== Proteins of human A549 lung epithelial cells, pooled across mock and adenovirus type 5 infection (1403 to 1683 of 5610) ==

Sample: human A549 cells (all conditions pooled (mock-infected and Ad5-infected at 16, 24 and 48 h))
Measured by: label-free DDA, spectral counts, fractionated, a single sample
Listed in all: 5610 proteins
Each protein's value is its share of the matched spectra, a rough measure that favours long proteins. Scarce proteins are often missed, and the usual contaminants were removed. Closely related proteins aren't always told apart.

EMC2 (ER membrane protein complex subunit 2): 160 ppm; DYNC1LI1 (Cytoplasmic dynein 1 light intermediate chain 1): 160 ppm; NIPSNAP2 (Protein NipSnap homolog 2): 160 ppm; LUZP1 (Leucine zipper protein 1): 160 ppm; ELOB (Elongin-B): 160 ppm; TSN (Translin): 160 ppm; ARL8B (ADP-ribosylation factor-like protein 8B): 160 ppm; ETHE1 (Persulfide dioxygenase ETHE1, mitochondrial): 160 ppm; ADRM1 (Proteasomal ubiquitin receptor ADRM1): 160 ppm; ACAA1 (3-ketoacyl-CoA thiolase, peroxisomal): 160 ppm; GDI1 (Rab GDP dissociation inhibitor alpha): 160 ppm; NIT2 (Omega-amidase NIT2): 160 ppm; RANBP1 (Ran-specific GTPase-activating protein): 160 ppm; HAT1 (Histone acetyltransferase type B catalytic subunit): 160 ppm; UHRF1 (E3 ubiquitin-protein ligase UHRF1): 160 ppm; BUD31 (Protein BUD31 homolog): 160 ppm; GLO1 (Lactoylglutathione lyase): 160 ppm; WBP11 (WW domain-binding protein 11): 160 ppm; HMOX2 (Heme oxygenase 2): 160 ppm; SRRM1 (Serine/arginine repetitive matrix protein 1): 160 ppm; MCU (Calcium uniporter protein, mitochondrial): 160 ppm; HM13 (Signal peptide peptidase): 160 ppm; H1-4 (Histone H1.4): 160 ppm; SKIC8 (Superkiller complex protein 8): 160 ppm; CFL2 (Cofilin-2): 160 ppm; CRNKL1 (Crooked neck-like protein 1): 160 ppm; SAMM50 (Sorting and assembly machinery component 50 homolog): 160 ppm.
BSG (Basigin): 160 ppm; MRPS22 (Small ribosomal subunit protein mS22): 160 ppm; VAPB (Vesicle-associated membrane protein-associated protein B/C): 160 ppm; VBP1 (Prefoldin subunit 3): 160 ppm; RRP1 (Ribosomal RNA processing protein 1 homolog A): 160 ppm; SARS1 (Serine--tRNA ligase, cytoplasmic): 160 ppm; SHTN1 (Shootin-1): 160 ppm; MRPL15 (Large ribosomal subunit protein uL15m): 160 ppm; H2BC21 (Histone H2B type 2-E): 160 ppm; SEC24B (Protein transport protein Sec24B): 160 ppm; FAM98B (Protein FAM98B): 160 ppm; UBE2N (Ubiquitin-conjugating enzyme E2 N): 160 ppm; WASHC5 (WASH complex subunit 5): 160 ppm; RAD50 (DNA repair protein RAD50): 160 ppm; ASNS (Asparagine synthetase [glutamine-hydrolyzing]): 160 ppm; MEMO1 (Protein MEMO1): 160 ppm; POLR1B (DNA-directed RNA polymerase I subunit RPA2): 160 ppm; COX6C (Cytochrome c oxidase subunit 6C): 160 ppm; PLAA (Phospholipase A-2-activating protein): 160 ppm; HERC4 (Probable E3 ubiquitin-protein ligase HERC4): 160 ppm; PTK2 (Focal adhesion kinase 1): 160 ppm; IPO11 (Importin-11): 160 ppm; RBM10 (RNA-binding protein 10): 160 ppm; MRPS35 (Small ribosomal subunit protein mS35): 160 ppm; EWSR1 (RNA-binding protein EWS): 160 ppm; MRPS2 (Small ribosomal subunit protein uS2m): 160 ppm; LMO7 (LIM domain only protein 7): 160 ppm.
OCIAD2 (OCIA domain-containing protein 2): 160 ppm; CHERP (Calcium homeostasis endoplasmic reticulum protein): 160 ppm; LAMA5 (Laminin subunit alpha-5): 150 ppm; HEXIM1 (Protein HEXIM1): 150 ppm; THOC5 (THO complex subunit 5): 150 ppm; GIGYF2 (GRB10-interacting GYF protein 2): 150 ppm; PCMT1 (Protein-L-isoaspartate(D-aspartate) O-methyltransferase): 150 ppm; ESD (S-formylglutathione hydrolase): 150 ppm; PPP1CB (Serine/threonine-protein phosphatase PP1-beta catalytic subunit): 150 ppm; NUCB2 (Nucleobindin-2): 150 ppm; TAF15 (TATA-binding protein-associated factor 2N): 150 ppm; ADH5 (Alcohol dehydrogenase class-3): 150 ppm; GNS (N-acetylglucosamine-6-sulfatase): 150 ppm; DAP3 (Small ribosomal subunit protein mS29): 150 ppm; SF3B5 (Splicing factor 3B subunit 5): 150 ppm; TST (Thiosulfate sulfurtransferase): 150 ppm; PHF5A (PHD finger-like domain-containing protein 5A): 150 ppm; ITGA6 (Integrin alpha-6): 150 ppm; THOC6 (THO complex subunit 6): 150 ppm; COPS3 (COP9 signalosome complex subunit 3): 150 ppm; COX6B1 (Cytochrome c oxidase subunit 6B1): 150 ppm; CLPB (Mitochondrial disaggregase): 150 ppm; SLC26A2 (Sulfate transporter): 150 ppm; DNAAF5 (Dynein axonemal assembly factor 5): 150 ppm; OAS3 (2'-5'-oligoadenylate synthase 3): 150 ppm; ERLIN1 (Erlin-1): 150 ppm; PAFAH1B2 (Platelet-activating factor acetylhydrolase IB subunit alpha2): 150 ppm.
AAAS (Aladin): 150 ppm; TPP2 (Tripeptidyl-peptidase 2): 150 ppm; FECH (Ferrochelatase, mitochondrial): 150 ppm; FHL2 (Four and a half LIM domains protein 2): 150 ppm; TRMT1L (tRNA (guanine(27)-N(2))-dimethyltransferase): 150 ppm; SLK (STE20-like serine/threonine-protein kinase): 150 ppm; NUDCD1 (NudC domain-containing protein 1): 150 ppm; DYNC1LI2 (Cytoplasmic dynein 1 light intermediate chain 2): 150 ppm; CHMP2A (Charged multivesicular body protein 2a): 150 ppm; SUB1 (Activated RNA polymerase II transcriptional coactivator p15): 150 ppm; UQCRH (Cytochrome b-c1 complex subunit 6, mitochondrial): 150 ppm; NAA25 (N-alpha-acetyltransferase 25, NatB auxiliary subunit): 150 ppm; FKBP10 (Peptidyl-prolyl cis-trans isomerase FKBP10): 150 ppm; TPD52L2 (Tumor protein D54): 150 ppm; COASY (Bifunctional coenzyme A synthase): 150 ppm; MRPS27 (Small ribosomal subunit protein mS27): 150 ppm; CAPG (Macrophage-capping protein): 150 ppm; RIC8A (Chaperone Ric-8A): 150 ppm; USP34 (Ubiquitin carboxyl-terminal hydrolase 34): 150 ppm; SSR4 (Translocon-associated protein subunit delta): 150 ppm; GNG12 (Guanine nucleotide-binding protein G(I)/G(S)/G(O) subunit gamma-12): 150 ppm; PFDN5 (Prefoldin subunit 5): 150 ppm; RPL29 (Large ribosomal subunit protein eL29): 150 ppm; POLR2E (DNA-directed RNA polymerases I, II, and III subunit RPABC1): 150 ppm; ZC3HC1 (Zinc finger C3HC-type protein 1): 150 ppm; CHAMP1 (Chromosome alignment-maintaining phosphoprotein 1): 150 ppm; WDR46 (WD repeat-containing protein 46): 150 ppm.
CORO1B (Coronin-1B): 150 ppm; CAVIN2 (Caveolae-associated protein 2): 150 ppm; HMGB2 (High mobility group protein B2): 150 ppm; ACBD3 (Golgi resident protein GCP60): 150 ppm; DOCK10 (Dedicator of cytokinesis protein 10): 150 ppm; BPNT2 (Golgi-resident adenosine 3',5'-bisphosphate 3'-phosphatase): 150 ppm; TP53BP1 (TP53-binding protein 1): 150 ppm; SDF4 (45 kDa calcium-binding protein): 150 ppm; MTOR (Serine/threonine-protein kinase mTOR): 150 ppm; PPP6C (Serine/threonine-protein phosphatase 6 catalytic subunit): 150 ppm; ELP1 (Elongator complex protein 1): 150 ppm; DHRS7 (Dehydrogenase/reductase SDR family member 7): 150 ppm; ATP5MG (ATP synthase F(0) complex subunit g, mitochondrial): 150 ppm; UBE2M (NEDD8-conjugating enzyme Ubc12): 150 ppm; PTMA (Prothymosin alpha): 150 ppm; WDR77 (Methylosome protein WDR77): 150 ppm; YY1 (Transcriptional repressor protein YY1): 150 ppm; SOD2 (Superoxide dismutase [Mn], mitochondrial): 150 ppm; MCMBP (Mini-chromosome maintenance complex-binding protein): 150 ppm; TOR1AIP2 (Torsin-1A-interacting protein 2): 150 ppm; PDLIM7 (PDZ and LIM domain protein 7): 150 ppm; GOLGA3 (Golgin subfamily A member 3): 150 ppm; MRPS5 (Small ribosomal subunit protein uS5m): 150 ppm; DECR1 (2,4-dienoyl-CoA reductase [(3E)-enoyl-CoA-producing], mitochondrial): 150 ppm; BAG2 (BAG family molecular chaperone regulator 2): 150 ppm; IGF2R (Cation-independent mannose-6-phosphate receptor): 150 ppm; ARPC5 (Actin-related protein 2/3 complex subunit 5): 150 ppm.
NEDD8 (Ubiquitin-like protein NEDD8): 150 ppm; SBDS (Ribosome maturation protein SBDS): 150 ppm; SLC4A7 (Sodium bicarbonate cotransporter 3): 150 ppm; LARP4 (La-related protein 4): 150 ppm; SLC4A1AP (Kanadaptin): 150 ppm; HELLS (Lymphoid-specific helicase): 150 ppm; SNRPB2 (U2 small nuclear ribonucleoprotein B''): 150 ppm; POFUT1 (GDP-fucose protein O-fucosyltransferase 1): 150 ppm; MRPL19 (Large ribosomal subunit protein bL19m): 150 ppm; EARS2 (Nondiscriminating glutamyl-tRNA synthetase EARS2, mitochondrial): 140 ppm; SORD (Sorbitol dehydrogenase): 140 ppm; TXLNA (Alpha-taxilin): 140 ppm; ACTL6A (Actin-like protein 6A): 140 ppm; TRIM47 (E3 ubiquitin-protein ligase TRIM47): 140 ppm; SEC23B (Protein transport protein Sec23B): 140 ppm; HDAC2 (Histone deacetylase 2): 140 ppm; WDR82 (WD repeat-containing protein 82): 140 ppm; MAP2K2 (Dual specificity mitogen-activated protein kinase kinase 2): 140 ppm; MRPS7 (Small ribosomal subunit protein uS7m): 140 ppm; CPD (Carboxypeptidase D): 140 ppm; H3C15 (Histone H3.2): 140 ppm; MRPS34 (Small ribosomal subunit protein mS34): 140 ppm; MIA3 (Transport and Golgi organization protein 1 homolog): 140 ppm; BLMH (Bleomycin hydrolase): 140 ppm; DPM1 (Dolichol-phosphate mannosyltransferase subunit 1): 140 ppm; DHX57 (Putative ATP-dependent RNA helicase DHX57): 140 ppm; ILKAP (Integrin-linked kinase-associated serine/threonine phosphatase 2C): 140 ppm.
ATP5PF (ATP synthase peripheral stalk subunit F6, mitochondrial): 140 ppm; PGRMC2 (Membrane-associated progesterone receptor component 2): 140 ppm; ANAPC7 (Anaphase-promoting complex subunit 7): 140 ppm; TES (Testin): 140 ppm; HSPA4L (Heat shock 70 kDa protein 4L): 140 ppm; QSOX2 (Sulfhydryl oxidase 2): 140 ppm; H1-2 (Histone H1.2): 140 ppm; CCDC6 (Coiled-coil domain-containing protein 6): 140 ppm; FKBP2 (Peptidyl-prolyl cis-trans isomerase FKBP2): 140 ppm; PAWR (PRKC apoptosis WT1 regulator protein): 140 ppm; MESD (LRP chaperone MESD): 140 ppm; GTF3C2 (General transcription factor 3C polypeptide 2): 140 ppm; RPLP1 (Large ribosomal subunit protein P1): 140 ppm; AATF (Protein AATF): 140 ppm; NUFIP2 (FMR1-interacting protein NUFIP2): 140 ppm; SEC22B (Vesicle-trafficking protein SEC22b): 140 ppm; TRAM1 (Translocating chain-associated membrane protein 1): 140 ppm; OCIAD1 (OCIA domain-containing protein 1): 140 ppm; ZNF207 (BUB3-interacting and GLEBS motif-containing protein ZNF207): 140 ppm; POLA1 (DNA polymerase alpha catalytic subunit): 140 ppm; WDR18 (WD repeat-containing protein 18): 140 ppm; LAMC1 (Laminin subunit gamma-1): 140 ppm; SPCS2 (Signal peptidase complex subunit 2): 140 ppm; NDUFS8 (NADH dehydrogenase [ubiquinone] iron-sulfur protein 8, mitochondrial): 140 ppm; SEC16A (Protein transport protein Sec16A): 140 ppm; POGZ (Pogo transposable element with ZNF domain): 140 ppm; TXNDC12 (Thioredoxin domain-containing protein 12): 140 ppm.
FTO (Alpha-ketoglutarate-dependent dioxygenase FTO): 140 ppm; EIF1 (Eukaryotic translation initiation factor 1): 140 ppm; SNRPD1 (Small nuclear ribonucleoprotein Sm D1): 140 ppm; NUP54 (Nucleoporin p54): 140 ppm; UBA3 (NEDD8-activating enzyme E1 catalytic subunit): 140 ppm; PARP4 (Protein mono-ADP-ribosyltransferase PARP4): 140 ppm; ITGA2 (Integrin alpha-2): 140 ppm; MRPL4 (Large ribosomal subunit protein uL4m): 140 ppm; AP3D1 (AP-3 complex subunit delta-1): 140 ppm; CNTN1 (Contactin-1): 140 ppm; SEC13 (Protein SEC13 homolog): 140 ppm; NAA10 (N-alpha-acetyltransferase 10): 140 ppm; EDF1 (Endothelial differentiation-related factor 1): 140 ppm; MRPL21 (Large ribosomal subunit protein bL21m): 140 ppm; CYP51A1 (Lanosterol 14-alpha demethylase): 140 ppm; NUP62 (Nuclear pore glycoprotein p62): 140 ppm; LNPEP (Leucyl-cystinyl aminopeptidase): 140 ppm; NDUFA13 (NADH dehydrogenase [ubiquinone] 1 alpha subcomplex subunit 13): 140 ppm; OSBPL8 (Oxysterol-binding protein-related protein 8): 140 ppm; CIT (Citron Rho-interacting kinase): 140 ppm; TOR1A (Torsin-1A): 140 ppm; RRM2 (Ribonucleoside-diphosphate reductase subunit M2): 140 ppm; SEC62 (Translocation protein SEC62): 140 ppm; LAS1L (Ribosomal biogenesis protein LAS1L): 140 ppm; HIP1 (Huntingtin-interacting protein 1): 140 ppm; SLC12A2 (Solute carrier family 12 member 2): 140 ppm; PCK2 (Phosphoenolpyruvate carboxykinase [GTP], mitochondrial): 140 ppm.
PIGT (GPI-anchor transamidase component PIGT): 140 ppm; LMAN1 (Protein ERGIC-53): 140 ppm; CLINT1 (Clathrin interactor 1): 140 ppm; TACC1 (Transforming acidic coiled-coil-containing protein 1): 140 ppm; SHMT1 (Serine hydroxymethyltransferase, cytosolic): 140 ppm; SRPRA (Signal recognition particle receptor subunit alpha): 140 ppm; PPP3CA (Protein phosphatase 3 catalytic subunit alpha): 140 ppm; DNTTIP2 (Deoxynucleotidyltransferase terminal-interacting protein 2): 140 ppm; S100A16 (Protein S100-A16): 140 ppm; CYP4F11 (Cytochrome P450 4F11): 140 ppm; NHERF1 (Na(+)/H(+) exchange regulatory cofactor NHE-RF1): 140 ppm; SMARCC1 (SWI/SNF complex subunit SMARCC1): 140 ppm; XRCC1 (DNA repair protein XRCC1): 140 ppm; PACSIN2 (Protein kinase C and casein kinase substrate in neurons protein 2): 140 ppm; MRPL53 (Large ribosomal subunit protein mL53): 140 ppm; NANS (N-acetylneuraminate-9-phosphate synthase): 130 ppm; MRPL46 (Large ribosomal subunit protein mL46): 130 ppm; NAE1 (NEDD8-activating enzyme E1 regulatory subunit): 130 ppm; MPST (3-mercaptopyruvate sulfurtransferase): 130 ppm; DNAJC10 (DnaJ homolog subfamily C member 10): 130 ppm; SLC25A12 (Electrogenic aspartate/glutamate antiporter SLC25A12, mitochondrial): 130 ppm; SCO1 (Protein SCO1 homolog, mitochondrial): 130 ppm; HSPA14 (Heat shock 70 kDa protein 14): 130 ppm; TMSB10 (Thymosin beta-10): 130 ppm; GOT1 (Aspartate aminotransferase, cytoplasmic): 130 ppm; HEXA (Beta-hexosaminidase subunit alpha): 130 ppm; HDHD5 (Haloacid dehalogenase-like hydrolase domain-containing 5): 130 ppm.
MRPL47 (Large ribosomal subunit protein uL29m): 130 ppm; RAB3GAP1 (Rab3 GTPase-activating protein catalytic subunit): 130 ppm; RCL1 (RNA 3'-terminal phosphate cyclase-like protein): 130 ppm; MAT2B (Methionine adenosyltransferase 2 subunit beta): 130 ppm; MET (Hepatocyte growth factor receptor): 130 ppm; ECI1 (Enoyl-CoA delta isomerase 1, mitochondrial): 130 ppm; MRPL28 (Large ribosomal subunit protein bL28m): 130 ppm; MRPL10 (Large ribosomal subunit protein uL10m): 130 ppm; MARCKS (Myristoylated alanine-rich C-kinase substrate): 130 ppm; HARS2 (Histidine--tRNA ligase, mitochondrial): 130 ppm; PYCR1 (Pyrroline-5-carboxylate reductase 1, mitochondrial): 130 ppm; NUDT5 (ADP-sugar pyrophosphatase): 130 ppm; CSNK2B (Casein kinase II subunit beta): 130 ppm; VPS26A (Vacuolar protein sorting-associated protein 26A): 130 ppm; SRM (Spermidine synthase): 130 ppm; GNAI2 (Guanine nucleotide-binding protein G(i) subunit alpha-2): 130 ppm; PLS1 (Plastin-1): 130 ppm; UBE2I (SUMO-conjugating enzyme UBC9): 130 ppm; MBNL1 (Muscleblind-like protein 1): 130 ppm; TIAL1 (Nucleolysin TIAR): 130 ppm; NOP16 (Nucleolar protein 16): 130 ppm; NDUFAB1 (Acyl carrier protein, mitochondrial): 130 ppm; CDC42BPB (Serine/threonine-protein kinase MRCK beta): 130 ppm; DDRGK1 (DDRGK domain-containing protein 1): 130 ppm; MRPS23 (Small ribosomal subunit protein mS23): 130 ppm; SEL1L (Protein sel-1 homolog 1): 130 ppm; SUSD2 (Sushi domain-containing protein 2): 130 ppm.
MTPN (Myotrophin): 130 ppm; SFXN3 (Sideroflexin-3): 130 ppm; MIPEP (Mitochondrial intermediate peptidase): 130 ppm; ACADSB (Short/branched chain specific acyl-CoA dehydrogenase, mitochondrial): 130 ppm; ADD1 (Alpha-adducin): 130 ppm; MOGS (Mannosyl-oligosaccharide glucosidase): 130 ppm; NPC2 (NPC intracellular cholesterol transporter 2): 130 ppm; ABHD12 (Lysophosphatidylserine lipase ABHD12): 130 ppm; DNAJA3 (DnaJ homolog subfamily A member 3, mitochondrial): 130 ppm; POLR1E (DNA-directed RNA polymerase I subunit RPA49): 130 ppm; WDR11 (WD repeat-containing protein 11): 130 ppm.